# PP_3535, Glutathione hydrolase proenzyme in Pseudomonas putida [Q88H30]

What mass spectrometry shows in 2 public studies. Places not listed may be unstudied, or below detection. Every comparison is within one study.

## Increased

* CRISPRi PP_0368+PP_0812+PP_0815+PP_2136 vs control strain, in Pseudomonas putida KT2440 CRISPRi strains engineered for isoprenol production: 3.4-fold (n=3)
* CRISPRi PP_0814+PP_0815+PP_1506 vs control strain, in Pseudomonas putida KT2440 CRISPRi strains engineered for isoprenol production: 6.4-fold (n=3)
* 30 mM NaF vs no NaF in PP_3125 deletion, in Pseudomonas putida KT2440 cells in early exponential growth: 3.9-fold (n=3)
* 0.2 mM NaF vs no NaF in crcB deletion, in Pseudomonas putida KT2440 cells in early exponential growth: 2-fold (n=3)